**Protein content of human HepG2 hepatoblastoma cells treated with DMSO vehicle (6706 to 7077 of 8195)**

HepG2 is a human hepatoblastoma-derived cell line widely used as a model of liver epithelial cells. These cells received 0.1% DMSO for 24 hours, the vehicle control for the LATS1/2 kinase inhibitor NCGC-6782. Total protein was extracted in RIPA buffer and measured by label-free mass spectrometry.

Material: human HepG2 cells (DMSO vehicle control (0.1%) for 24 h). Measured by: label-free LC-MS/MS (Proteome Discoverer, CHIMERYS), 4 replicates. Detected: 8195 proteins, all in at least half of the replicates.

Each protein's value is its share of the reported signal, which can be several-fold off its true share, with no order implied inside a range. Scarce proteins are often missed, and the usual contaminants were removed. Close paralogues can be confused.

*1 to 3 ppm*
Gene name	Accession
ABHD15	Q6UXT9
ACSL6	Q9UKU0
ACSM2A	Q08AH3
ACTG1	P63261
ACVR2A	P27037
ADAM19	Q9H013
ADAT3	Q96EY9
AEBP2	Q6ZN18
AGGF1	Q8N302
ALDH3B1	P43353
AMOTL1	Q8IY63
AMOTL2	Q9Y2J4
ANGEL2	Q5VTE6
AP4B1	Q9Y6B7
AP5B1	Q2VPB7
AP5Z1	O43299
ARAP3	Q8WWN8
ARHGAP22	Q7Z5H3
ARHGAP27	Q6ZUM4
ARHGAP4	P98171
ARHGEF17	Q96PE2
ARHGEF3	Q9NR81
ASB1	Q9Y576
ASDURF	L0R819
ATAT1	Q5SQI0
ATF6	P18850
ATG14	Q6ZNE5
AXL	P30530
B4GALT2	O60909
BAD	Q92934
BAG1	Q99933
BCAT2	O15382
BCL6	P41182
BCL9	O00512
BCLAF3	A2AJT9
BDP1	A6H8Y1
BICD1	Q96G01
BLTP1	Q2LD37
BNIP3L	O60238
BRIP1	Q9BX63
BROX	Q5VW32
BTD	P43251
BTN3A2	P78410
BTRC	Q9Y297
BUB1	O43683
C14orf119	Q9NWQ9
C19orf12	Q9NSK7
C1orf43	Q9BWL3
C3orf38	Q5JPI3
C6orf89	Q6UWU4
C8orf33	Q9H7E9
CAMKK2	Q96RR4
CAPN15	O75808
CARMIL1	Q5VZK9
CBR3	O75828
CBX6	O95503
CCDC138	Q96M89
CCDC167	Q9P0B6
CCND1	P24385
CDCA3	Q99618
CDCA7	Q9BWT1
CDCP1	Q9H5V8
CENPI	Q92674
CEP44	Q9C0F1
CEP85	Q6P2H3
CERCAM	Q5T4B2
CERS1	P27544
CHST3	Q7LGC8
CHURC1	Q8WUH1
CIBAR1	A1XBS5
CKS1B	P61024
CLASRP	Q8N2M8
CLDN4	O14493
CLK4	Q9HAZ1
CLSTN3	Q9BQT9
CLUAP1	Q96AJ1
COMMD8	Q9NX08
COPZ2	Q9P299
CORO2B	Q9UQ03
CPAP	Q9HC77
CTDSPL	O15194
CUEDC1	Q9NWM3
CXorf38	Q8TB03
CXXC5	Q7LFL8
CYTH1	Q15438
DCTN5	Q9BTE1
DDR1	Q08345
DEF8	Q6ZN54
DENND11	A4D1U4
DENND2B	P78524
DIP2A	Q14689
DIP2C	Q9Y2E4
DNAJB9	Q9UBS3
DONSON	Q9NYP3
DTNBP1	Q96EV8
DUSP22	Q9NRW4
DVL1	O14640
DZIP3	Q86Y13
EIF1	P41567
EPC1	Q9H2F5
EPHB2	P29323
ERO1B	Q86YB8
ERRFI1	Q9UJM3
ETV3	P41162
F11	P03951
F2R	P25116
F3	P13726
F7	P08709
FAIM	Q9NVQ4
FAM193A	P78312
FAM204A	Q9H8W3
FAM219A	Q8IW50
FANCA	O15360
FBRS	Q9HAH7
FBXO21	O94952
FBXO44	Q9H4M3
FBXW5	Q969U6
FCSK	Q8N0W3
FGFR1	P11362
FIGNL1	Q6PIW4
FLYWCH1	Q4VC44
FMNL3	Q8IVF7
FOXA2	Q9Y261
FPGT	O14772
FTL	P02792
FYN	P06241
FZD5	Q13467
GABPB1	Q06547
GCHFR	P30047
GCNT2	Q8N0V5
GLIPR1	P48060
GLTP	Q9NZD2
GMCL1	Q96IK5
GMNN	O75496
GNB1L	Q9BYB4
GPAM	Q9HCL2
GPCPD1	Q9NPB8
GTF2H5	Q6ZYL4
GUCD1	Q96NT3
HAUS7	Q99871
HEXIM2	Q96MH2
HIF1A	Q16665
HLA-E	P13747
HNRNPCL2	B2RXH8
HPS5	Q9UPZ3
HRC	P23327
ICAM2	P13598
ICE2	Q659A1
IFI30	P13284
IFT140	Q96RY7
IFT74	Q96LB3
IMPACT	Q9P2X3
INPP5B	P32019
INPP5K	Q9BT40
IRAK1	P51617
IRS2	Q9Y4H2
ISG20	Q96AZ6
ITPRIP	Q8IWB1
JAM3	Q9BX67
JRKL	Q9Y4A0
KBTBD6	Q86V97
KCTD20	Q7Z5Y7
KDM5D	Q9BY66
KIF5C	O60282
KIZ	Q2M2Z5
KLHL24	Q6TFL4
KLHL36	Q8N4N3
KLHL42	Q9P2K6
KLHL7	Q8IXQ5
KSR1	Q8IVT5
LARP1B	Q659C4
LATS1	O95835
LCMT2	O60294
LIMD1	Q9UGP4
LIME1	Q9H400
LIMK2	P53671
LIN54	Q6MZP7
LIPT1	Q9Y234
LOXL4	Q96JB6
LRP11	Q86VZ4
LTBP3	Q9NS15
MAP3K11	Q16584
MAP7D3	Q8IWC1
MAPK8	P45983
MARCHF6	O60337
MARCHF7	Q9H992
MARF1	Q9Y4F3
MASTL	Q96GX5
MBTD1	Q05BQ5
MCF2L	O15068
MEA1	Q16626
METTL2B	Q6P1Q9
MINDY2	Q8NBR6
MITD1	Q8WV92
MREG	Q8N565
MTFR2	Q6P444
MTHFSD	Q2M296
MTMR6	Q9Y217
MTMR9	Q96QG7
MYL6B	P14649
N4BP2	Q86UW6
NABP2	Q9BQ15
NAF1	Q96HR8
NCAM1	P13591
NEK7	Q8TDX7
NEU3	Q9UQ49
NFKBIB	Q15653
NFKBIE	O00221
NMI	Q13287
NOTCH1	P46531
NRBF2	Q96F24
NRP2	O60462
NSD1	Q96L73
NT5C3B	Q969T7
NUDT4B	A0A024RBG1
NUDT7	P0C024
OGG1	O15527
OMA1	Q96E52
OSBPL1A	Q9BXW6
OSBPL6	Q9BZF3
OSTC	Q9NRP0
P2RX4	Q99571
PACC1	Q9H813
PAK1	Q13153
PAPPA	Q13219
PARP9	Q8IXQ6
PCGF1	Q9BSM1
PCGF5	Q86SE9
PDCD2	Q16342
PDGFRB	P09619
PHAF1	Q9BSU1
PHLDA3	Q9Y5J5
PHLDB3	Q6NSJ2
PIGA	P37287
PIGQ	Q9BRB3
PIP5K1A	Q99755
PKN3	Q6P5Z2
PLAT	P00750
PLEKHA1	Q9HB21
PLEKHO2	Q8TD55
PLK2	Q9NYY3
PLXNC1	O60486
POGK	Q9P215
POLR1H	Q9P1U0
POLR3K	Q9Y2Y1
PPP1R12B	O60237
PPP1R3E	Q9H7J1
PRDM2	Q13029
PRKAA2	P54646
PRKCB	P05771
PRKCZ	Q05513
PRMT6	Q96LA8
PRXL2B	Q8TBF2
PSMG4	Q5JS54
PTPN3	P26045
PUS3	Q9BZE2
PXDN	Q92626
PYCARD	Q9ULZ3
RAD51	Q06609
RAD9A	Q99638
RASA2	Q15283
RBM41	Q96IZ5
RFX3	P48380
RFXAP	O00287
RGPD5	Q99666
RILPL1	Q5EBL4
RIPK2	O43353
RNF138	Q8WVD3
RNF41	Q9H4P4
RNF5	Q99942
RPP14	O95059
RTN1	Q16799
S100A10	P60903
SASS6	Q6UVJ0
SCYL3	Q8IZE3
SDSL	Q96GA7
SELENOK	Q9Y6D0
SELENON	Q9NZV5
SEPSECS	Q9HD40
SERGEF	Q9UGK8
SERINC5	Q86VE9
SHARPIN	Q9H0F6
SIK3	Q9Y2K2
SIX4	Q9UIU6
SIX5	Q8N196
SLC14A1	Q13336
SLC18B1	Q6NT16
SLC23A2	Q9UGH3
SLC25A36	Q96CQ1
SLC25A52	Q3SY17
SLC26A2	P50443
SLC43A2	Q8N370
SLFN11	Q7Z7L1
SMIM7	Q9BQ49
SNRK	Q9NRH2
SNX13	Q9Y5W8
SNX19	Q92543
SPECC1	Q5M775
SPRED2	Q7Z698
SPTB	P11277
SRA1	Q9HD15
STN1	Q9H668
STRADB	Q9C0K7
STX2	P32856
SULT1A2	P50226
SUSD2	Q9UGT4
TAF1A	Q15573
TAF9	Q16594
TBC1D10A	Q9BXI6
TBC1D2	Q9BYX2
TBC1D8	O95759
TBC1D9	Q6ZT07
TBL1X	O60907
TBPL1	P62380
THBS2	P35442
TICRR	Q7Z2Z1
TINF2	Q9BSI4
TJP3	O95049
TM7SF3	Q9NS93
TMEM161B	Q8NDZ6
TMEM184C	Q9NVA4
TMEM9	Q9P0T7
TNFAIP8	O95379
TNFRSF10D	Q9UBN6
TNIK	Q9UKE5
TNKS	O95271
TPRG1L	Q5T0D9
TRAF6	Q9Y4K3
TRAPPC10	P48553
TRIM13	O60858
TRIM65	Q6PJ69
TRIM8	Q9BZR9
TSR2	Q969E8
TSR3	Q9UJK0
TTC12	Q9H892
TTL	Q8NG68
TUBGCP5	Q96RT8
TXNDC16	Q9P2K2
UBE2F	Q969M7
UBL3	O95164
UNC93B1	Q9H1C4
UPF3A	Q9H1J1
USP54	Q70EL1
VAMP5	O95183
VPS13B	Q7Z7G8
VWCE	Q96DN2
WASF3	Q9UPY6
WASHC2C	Q9Y4E1
WBP2	Q969T9
WDR76	Q9H967
WEE1	P30291
WIPI1	Q5MNZ9
XRCC3	O43542
ZBTB43	O43298
ZCRB1	Q8TBF4
ZDHHC14	Q8IZN3
ZDHHC18	Q9NUE0
ZFAND1	Q8TCF1
ZFYVE1	Q9HBF4
ZFYVE26	Q68DK2
ZNF143	P52747
ZNF3	P17036
ZNF444	Q8N0Y2
ZNF445	P59923
ZNF48	Q96MX3
ZNF654	Q8IZM8
ZNF668	Q96K58
ZNF771	Q7L3S4
ZNG1C	Q5JTY5
ZNHIT3	Q15649
ZNRD2	O60232
ZSWIM8	A7E2V4